# pof1b – Premature ovarian failure, 1B in Xenopus tropicalis

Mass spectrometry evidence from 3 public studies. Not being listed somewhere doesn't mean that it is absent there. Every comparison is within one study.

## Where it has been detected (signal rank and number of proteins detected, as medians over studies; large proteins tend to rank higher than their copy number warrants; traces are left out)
- stratum corneum [#5 of 290 (1 study)]
- toe tip with claw [#230 of 2100 (1 study)]
- toe tip [#280 of 2300 (1 study)]
- back skin [#560 of 2100 (1 study)]

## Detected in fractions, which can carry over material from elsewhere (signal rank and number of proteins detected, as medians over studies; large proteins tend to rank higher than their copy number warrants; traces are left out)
- skin, stratum corneum [#42 of 1200 (1 study)]

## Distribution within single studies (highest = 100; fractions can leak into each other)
- toe tip with claw 100, toe tip 72, back skin 23

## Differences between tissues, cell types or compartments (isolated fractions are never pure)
- Xenopus tropicalis; clawed inner toe tips vs back skin: 4.2× higher (n=3)